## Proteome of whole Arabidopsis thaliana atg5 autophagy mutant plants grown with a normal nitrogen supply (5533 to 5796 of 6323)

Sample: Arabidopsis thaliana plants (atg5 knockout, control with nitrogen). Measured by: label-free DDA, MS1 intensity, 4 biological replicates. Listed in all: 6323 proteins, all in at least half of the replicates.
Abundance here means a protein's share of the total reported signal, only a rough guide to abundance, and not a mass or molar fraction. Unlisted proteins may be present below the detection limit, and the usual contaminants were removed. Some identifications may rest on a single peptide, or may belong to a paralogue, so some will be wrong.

gene_name	protein	amount (ppm)	found_in
AT4G14000.1		0.91	4/4
SNL1	Paired amphipathic helix protein Sin3-like 1	0.91	4/4
CYP705A12	Cytochrome P450 705A12	0.91	3/4
BZR2	Protein BRASSINAZOLE-RESISTANT 2	0.91	4/4
AT5G58740.1	Nuclear Migration 1	0.91	4/4
At4g19720	Glycosyl hydrolase family protein with chitinase insertion domain	0.9	3/4
SAG101	Senescence-associated carboxylesterase 101	0.9	4/4
PDIL1-5	Protein disulfide isomerase-like 1-5	0.9	4/4
STY8	Serine/threonine-protein kinase STY8	0.89	4/4
DGK5	Diacylglycerol kinase 5	0.89	4/4
AT5G42830.1		0.89	4/4
At3g59490	Uncharacterized protein	0.89	4/4
At5g44450	Alpha N-terminal protein methyltransferase 1	0.89	4/4
AT1G17210.1	IAP-like protein 1, ARABIDOPSIS IAP-LIKE PROTEIN	0.89	4/4
4CL4	4-coumarate--CoA ligase 4	0.89	4/4
At5g08400	Uncharacterized protein	0.89	4/4
THA1	Low-specificity L-threonine aldolase 1	0.88	4/4
PYG7	Tetratricopeptide repeat domain-containing protein PYG7, chloroplastic	0.88	4/4
At3g59080	Eukaryotic aspartyl protease family protein	0.88	4/4
At1g14950	(thale cress) hypothetical protein	0.88	3/4
atpI	ATP synthase subunit a, chloroplastic	0.88	4/4
GMT1	Glycosylinositol phosphorylceramide mannosyl transferase 1	0.88	4/4
RLF	Cytochrome b5 domain-containing protein RLF	0.88	2/4
At3g26240	Cysteine/Histidine-rich C1 domain family protein	0.87	4/4
At1g15470	XPO1-Interacting WD40 protein 1	0.87	4/4
At3g17930	Defective Accumulation of Cytochrome b6/f complex	0.87	4/4
SSL3	Protein STRICTOSIDINE SYNTHASE-LIKE 3	0.87	3/4
CRTISO	Prolycopene isomerase, chloroplastic	0.87	4/4
At3g25400	dCTP pyrophosphatase 1	0.87	4/4
NUP50B	Nuclear pore complex protein NUP50B	0.87	4/4
FIM1	Fimbrin-1	0.86	4/4
At5g53420	CONSTANS, CO-like and TOC1 motif	0.86	4/4
GSTU14	Glutathione S-transferase U14	0.85	2/4
At1g15870	Mitochondrial glycoprotein family protein	0.85	4/4
CSLE1	Cellulose synthase-like protein E1	0.85	3/4
At4g24590	(thale cress) hypothetical protein	0.85	2/4
PLDALPHA2	Phospholipase D alpha 2	0.85	2/4
MPK8	Mitogen-activated protein kinase 8	0.85	4/4
At2g16760	Calcium-dependent phosphotriesterase superfamily protein	0.84	3/4
MSL9	Mechanosensitive ion channel protein 9	0.84	4/4
VPS39	Vacuolar sorting protein 39	0.83	4/4
SKI3	Tetratricopeptide repeat protein SKI3	0.83	4/4
MAP65-2	65-kDa microtubule-associated protein 2	0.83	4/4
At3g47910	USP domain-containing protein	0.83	4/4
PMD1	Peroxisomal and mitochondrial division factor 1	0.82	4/4
RBR1	Retinoblastoma-related protein 1	0.82	2/4
PUMP5	Mitochondrial uncoupling protein 5	0.82	3/4
LPEAT1	Lysophospholipid acyltransferase LPEAT1	0.82	2/4
ATG8H	Autophagy-related protein 8h	0.82	4/4
OPT3	Oligopeptide transporter 3	0.82	4/4
At2g31710	Vacuolar ATPase assembly integral membrane protein VMA21 homolog	0.82	4/4
WAT1	Protein WALLS ARE THIN 1	0.82	4/4
BIG1	Brefeldin A-inhibited guanine nucleotide-exchange protein 1	0.82	4/4
CML21	Probable calcium-binding protein CML21	0.81	4/4
EXO84C	Exocyst complex component EXO84C	0.81	4/4
At2g38680	5'-nucleotidase	0.81	3/4
SINAT4	E3 ubiquitin-protein ligase SINAT4	0.81	4/4
At1g49245	At1g49245	0.81	4/4
PRR1	Pinoresinol reductase 1	0.81	4/4
At4g35140	Transducin/WD40 repeat-like superfamily protein	0.8	3/4
ALA1	Phospholipid-transporting ATPase 1	0.8	2/4
ABC1	Protein ABC transporter 1, mitochondrial	0.8	4/4
CALS3	Callose synthase 3	0.8	4/4
SYD	Chromatin structure-remodeling complex protein SYD	0.8	4/4
PHF1	SEC12-like protein 1	0.8	4/4
RBOHD	Respiratory burst oxidase homolog protein D	0.8	4/4
At3g57780	Nucleolar-like protein	0.79	4/4
GRF12	14-3-3-like protein GF14 iota	0.79	4/4
EXPA8	Expansin-A8	0.79	3/4
CBC2	Serine/threonine-protein kinase 52	0.79	3/4
At4g14096	F-box/LRR-repeat protein At4g14096	0.79	4/4
PIRL3	Plant intracellular Ras-group-related LRR protein 3	0.79	4/4
RPS26B	Small ribosomal subunit protein eS26z	0.79	4/4
At4g22110	Alcohol dehydrogenase-like 5	0.78	3/4
CYP72A14	Cytochrome P450 72A14	0.78	3/4
At1g15230	Uncharacterized protein	0.78	3/4
BAK1	BRASSINOSTEROID INSENSITIVE 1-associated receptor kinase 1	0.78	4/4
LSG1-1	GTPase LSG1-1	0.78	4/4
MYB25	Transcription factor MYB25	0.78	4/4
SNL3	Paired amphipathic helix protein Sin3-like 3	0.78	4/4
At4g20930	Probable 3-hydroxyisobutyrate dehydrogenase, mitochondrial	0.77	4/4
IQD28	Protein IQ-DOMAIN 28	0.77	4/4
At3g08620	KH domain-containing protein At3g08620	0.77	3/4
At2g12400	Uncharacterized protein At2g12400	0.77	3/4
GEBPL	GLABROUS1 enhancer-binding protein-like	0.77	4/4
At2g33585	Subtilisin-like protease	0.77	3/4
ARL8D	ADP-ribosylation factor-like protein 8d	0.76	4/4
SKS1	Monocopper oxidase-like protein SKS1	0.76	3/4
At5g42720	Beta-1,3-glucanase-like protein	0.76	2/4
At5g11250	Disease resistance protein	0.76	3/4
EER5	Enhanced ethylene response protein 5	0.76	4/4
NDA1	Internal alternative NAD(P)H-ubiquinone oxidoreductase A1, mitochondrial	0.76	4/4
At3g15590	Pentatricopeptide repeat-containing protein At3g15590, mitochondrial	0.75	4/4
EZA1	Histone-lysine N-methyltransferase EZA1	0.75	4/4
At5g17190	Endoplasmic reticulum transmembrane protein	0.75	4/4
APUM6	Pumilio homolog 6, chloroplastic	0.75	4/4
MED23	Mediator of RNA polymerase II transcription subunit 23	0.75	4/4
CKL6	Casein kinase 1-like protein 6	0.75	4/4
GXM3	Glucuronoxylan 4-O-methyltransferase 3	0.75	2/4
ACT9	Putative actin-9	0.75	2/4
At5g28830	Calcium-binding EF hand family protein	0.74	3/4
RAPTOR1	Regulatory-associated protein of TOR 1	0.74	4/4
At4g12300	cytochrome P450, family 706, subfamily A, polypeptide 4	0.74	4/4
ZIP8	Probable zinc transporter 8	0.73	2/4
At4g24805	(thale cress) hypothetical protein	0.73	3/4
PIR	Protein PIR	0.73	4/4
At3g47630	Phosphatidate cytidylyltransferase, mitochondrial	0.73	4/4
At1g30440	BTB/POZ domain-containing protein At1g30440	0.72	4/4
FHY1	Flavin mononucleotide hydrolase 1, chloroplatic	0.72	4/4
AT5G02710.3		0.72	3/4
RGLG2	E3 ubiquitin-protein ligase RGLG2	0.72	4/4
EDR2	Protein ENHANCED DISEASE RESISTANCE 2	0.72	4/4
LEA7	Late embryogenesis abundant protein 7	0.72	3/4
SAL4	Probable 3'(2'),5'-bisphosphate nucleotidase 4	0.72	3/4
NEDD1	Protein NEDD1	0.72	4/4
At2g18630	UPF0496 protein At2g18630	0.72	3/4
At5g38900	Protein Disulfide Isomerase	0.71	3/4
At2g18400	Putative ribosomal protein L6	0.71	3/4
AHP1	Histidine-containing phosphotransfer protein 1	0.71	4/4
At3g26560	Probable pre-mRNA-splicing factor ATP-dependent RNA helicase DEAH5	0.71	4/4
At1g73170	P-loop containing nucleoside triphosphate hydrolases superfamily protein	0.71	4/4
SAP11	Zinc finger AN1 and C2H2 domain-containing stress-associated protein 11	0.71	4/4
At4g26650	HnRNP-like protein	0.71	4/4
At5g02130	Short and Swollen Root 1	0.71	2/4
UPL4	E3 ubiquitin-protein ligase UPL4	0.71	4/4
EMB1270	Pentatricopeptide repeat-containing protein At3g18110, chloroplastic	0.71	4/4
PNC1	Peroxisomal adenine nucleotide carrier 1	0.7	4/4
At5g51130	Probable RNA methyltransferase At5g51130	0.7	4/4
At4g28400	Probable protein phosphatase 2C 58	0.7	4/4
At3g26440	AT3G26440 protein	0.7	4/4
At1g14820	AT1G14820 protein	0.7	4/4
At5g17660	tRNA methyltransferase 8b	0.7	4/4
At5g35970	AT5G35970 protein	0.7	3/4
STIPL1	Septin and tuftelin-interacting protein 1 homolog 1	0.7	4/4
At3g58450	Universal Stress Protein, Germination-Related Universal Stress Protein	0.7	4/4
CYP71B3	Cytochrome P450 71B3	0.7	3/4
YAO	U3 snoRNP-associated protein-like YAO	0.7	4/4
STA1	Protein STABILIZED1	0.7	4/4
At5g35560	UDENN domain-containing protein	0.7	4/4
RPL2-C	Large ribosomal subunit protein uL2my, C-terminal part	0.69	4/4
At4g24380	Dihydrofolate reductase	0.69	3/4
MTN2	5'-methylthioadenosine/S-adenosylhomocysteine nucleosidase	0.69	3/4
At2g11000	MAK10 homologue	0.69	4/4
At3g24570	Peroxisomal membrane 22 kDa (Mpv17/PMP22) family protein	0.69	3/4
At1g56660	Uncharacterized protein	0.69	4/4
ABCB11	ABC transporter B family member 11	0.69	3/4
At5g09890	nuclear Dbf2-related 8	0.69	4/4
AMC9	Metacaspase-9	0.69	4/4
HPR3	Glyoxylate/hydroxypyruvate reductase HPR3	0.68	3/4
APA3	Aspartic proteinase A3	0.68	4/4
At1g48110	evolutionarily conserved C-terminal region 7	0.68	4/4
OEP24A	Outer envelope pore protein 24A, chloroplastic	0.68	4/4
At4g26130	AT4g26130/F20B18_240	0.68	4/4
RAD17	Cell cycle checkpoint protein RAD17	0.68	2/4
SUS3	Sucrose synthase 3	0.68	4/4
FH7	Formin-like protein 7	0.68	3/4
At5g56570	F-box/FBD/LRR-repeat protein At5g56570	0.67	2/4
COAE	Dephospho-CoA kinase	0.67	4/4
At1g26660	Prefoldin chaperone subunit family protein	0.67	4/4
AT3G54200.1		0.67	4/4
UBA2B	UBP1-associated protein 2B	0.67	4/4
At2g03640	Nuclear transport factor 2 (NTF2) family protein with RNA binding (RRM-RBD-RNP motifs) domain	0.67	4/4
VSR6	Vacuolar-sorting receptor 6	0.67	4/4
At5g03460	(thale cress) hypothetical protein	0.66	2/4
PYM	Partner of Y14 and mago	0.66	4/4
SIP2-1	Probable aquaporin SIP2-1	0.66	3/4
At1g27190	Probable inactive receptor kinase At1g27190	0.66	4/4
At5g57610	Protein kinase domain-containing protein	0.66	3/4
HPT1	Homogentisate phytyltransferase 1, chloroplastic	0.65	3/4
LAC3	Laccase-3	0.65	4/4
At2g44710	RNA-binding (RRM/RBD/RNP motifs) family protein	0.65	4/4
At4g30490	AFG1-like ATPase family protein	0.65	4/4
At2g40430	Ribosome biogenesis protein NOP53	0.65	4/4
At1g64840	F-box/kelch-repeat protein At1g64840	0.65	4/4
FTSH9	ATP-dependent zinc metalloprotease FTSH 9, chloroplastic	0.65	4/4
At5g05960	AT5G05960 protein	0.65	4/4
At5g52420	PSI-INTERACTING ROOT-CELL ENRICHED 3	0.65	4/4
NAP1	Protein NAP1	0.64	4/4
At5g20140	haem-binding protein 5	0.64	4/4
At1g08220	AT1G08220-like protein	0.64	4/4
At2g45060	Alanine-tRNA ligase	0.64	2/4
FLA11	Fasciclin-like arabinogalactan protein 11	0.64	4/4
TOL9	TOM1-like protein 9	0.63	4/4
TPS09	Terpenoid synthase 9	0.63	3/4
At5g23110	Uncharacterized protein At5g23110	0.63	4/4
At3g05070	At3g05070	0.63	3/4
ADF8	Actin-depolymerizing factor 8	0.63	4/4
PAP29	Probable inactive purple acid phosphatase 29	0.63	4/4
UGT74E2	UDP-glycosyltransferase 74E2	0.62	4/4
OHP1	Light-harvesting complex-like protein OHP1, chloroplastic	0.62	3/4
At3g03610	(thale cress) hypothetical protein	0.62	4/4
PGL5	Probable 6-phosphogluconolactonase 5	0.62	4/4
PTST	Protein PTST homolog 3, chloroplastic	0.61	4/4
At2g24290	Expressed protein	0.61	4/4
EMB506	Ankyrin repeat domain-containing protein EMB506, chloroplastic	0.61	4/4
At2g20960	PEARLI 4 protein	0.6	4/4
At1g07645	desiccation-induced 1VOC superfamily protein	0.6	4/4
At3g22142	Bifunctional inhibitor/lipid-transfer protein/seed storage 2S albumin superfamily protein	0.6	3/4
NUP62	Nuclear pore complex protein NUP62	0.6	4/4
At1g05205	Hexokinase-1 protein	0.59	4/4
At1g80940	F23A5.30 protein	0.59	2/4
At2g17320	AT2G17320 protein	0.59	4/4
At1g73460	plant-specific dual-specificity tyrosine phosphorylation-regulated kinase 2A	0.59	4/4
At1g09290	Uncharacterized protein At1g09290	0.59	4/4
At5g67490	Succinate dehydrogenase assembly factor 4	0.59	4/4
TGD4	Protein TRIGALACTOSYLDIACYLGLYCEROL 4, chloroplastic	0.59	2/4
At5g64160	(thale cress) hypothetical protein	0.59	4/4
At4g27900	CCT motif family protein	0.59	3/4
JAL16	Jacalin-related lectin 16	0.59	4/4
AT5G46870.2		0.58	4/4
ARAD1	Probable arabinosyltransferase ARAD1	0.58	4/4
AT4G14060.1		0.58	3/4
At5g51880	Fe2OG dioxygenase domain-containing protein	0.58	4/4
At5g01390	J domain-containing protein	0.58	3/4
At5g23400	(thale cress) hypothetical protein	0.58	3/4
At4g16510	YbaK/aminoacyl-tRNA synthetase-associated domain-containing protein	0.58	4/4
At4g37310	cytochrome P450, family 81, subfamily H, polypeptide 1	0.58	4/4
At3g56820	AT3g56820/T8M16_150	0.57	4/4
NIC2	Nicotinamidase 2	0.57	4/4
At5g23510	Uncharacterized protein	0.57	4/4
At3g61520	Pentatricopeptide repeat-containing protein At3g61520, mitochondrial	0.57	4/4
At3g32904	Myb/SANT-like DNA-binding domain protein	0.57	4/4
NIT4	Bifunctional nitrilase/nitrile hydratase NIT4	0.57	3/4
CP2	2-oxoglutarate and iron-dependent oxygenase domain-containing protein CP2	0.56	4/4
At5g58800	Probable NAD(P)H dehydrogenase (quinone) FQR1-like 3	0.56	4/4
PRT6	E3 ubiquitin-protein ligase PRT6	0.55	4/4
ALG9	Alpha-1,2-mannosyltransferase ALG9	0.55	4/4
ATG4B	Cysteine protease ATG4b	0.55	4/4
At5g55860	WEB family protein At5g55860	0.54	3/4
ATG18G	Autophagy-related protein 18g	0.54	4/4
DCL4	Dicer-like protein 4	0.54	4/4
SKIP23	F-box protein SKIP23	0.54	3/4
At1g53120	RNA-binding S4 domain-containing protein	0.54	4/4
FKBP17-2	Peptidyl-prolyl cis-trans isomerase FKBP17-2, chloroplastic	0.53	4/4
At4g31170	RAF-like MAPKKK 28	0.53	4/4
At2g28430	At2g28430/T1B3.5	0.53	4/4
At1g73940	(thale cress) hypothetical protein	0.53	3/4
PHOX4	Protein PHOX4	0.53	4/4
PRMT3	Probable protein arginine N-methyltransferase 3	0.53	3/4
U2AF65A	Splicing factor U2af large subunit A	0.53	2/4
GFT1	GDP-fucose transporter 1	0.53	4/4
At1g78490	cytochrome P450, family 708, subfamily A, polypeptide 3	0.52	4/4
TIM22-1	Mitochondrial import inner membrane translocase subunit TIM22-1	0.52	3/4
CPK13	Calcium-dependent protein kinase 13	0.52	4/4
LYM3	LysM domain-containing GPI-anchored protein 3	0.52	4/4
CCD8	Carotenoid cleavage dioxygenase 8, chloroplastic	0.51	3/4
BIO3-BIO1	Bifunctional dethiobiotin synthetase/7,8-diamino-pelargonic acid aminotransferase, mitochondrial	0.51	4/4
CML35	Probable calcium-binding protein CML35	0.51	4/4
UGT75B2	UDP-glycosyltransferase 75B2	0.51	3/4
At5g66910	Probable disease resistance protein At5g66910	0.51	4/4
At3g55290	SHORT-CHAIN DEHYDROGENASE/REDUCTASE ISOFORM d	0.51	3/4
At2g15900	SORTING NEXIN 4	0.5	4/4
At5g09270	(thale cress) hypothetical protein	0.5	4/4
DAR1	Protein DA1-related 1	0.5	4/4
MYOB1	Myosin-binding protein 1	0.5	4/4
At5g44600	S-adenosyl-L-methionine-dependent methyltransferases superfamily protein	0.5	4/4
PLIM2B	LIM domain-containing protein PLIM2b	0.5	4/4
At1g72820	Solute carrier family 25 member 44	0.5	4/4
TIR1	Protein TRANSPORT INHIBITOR RESPONSE 1	0.5	4/4
GCS1	Mannosyl-oligosaccharide glucosidase GCS1	0.5	4/4
At3g12010	C18orf8	0.5	4/4
At4g28210	embryo defective 1923	0.5	4/4
P4H7	Probable prolyl 4-hydroxylase 7	0.49	4/4
NOC4	Protein NUCLEOLAR COMPLEX ASSOCIATED 4	0.49	3/4